## DDT, Uncharacterized protein in Canis lupus

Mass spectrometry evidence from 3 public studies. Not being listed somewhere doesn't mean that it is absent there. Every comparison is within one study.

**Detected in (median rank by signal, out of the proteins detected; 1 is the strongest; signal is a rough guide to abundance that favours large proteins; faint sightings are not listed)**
  MDCK cells (Canis lupus familiaris with Influenza A virus)	#350 of 1300 (1 study)
  SI-6 cells (Canis lupus familiaris with Influenza A virus)	#380 of 1300 (1 study)
  endothelial colony-forming cells	#970 of 7200 (1 study)

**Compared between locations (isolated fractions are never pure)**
  pooled cerebrospinal fluid from dogs; SEC fraction 3 vs SEC fraction 5: quantified only in SEC fraction 3 (n=3)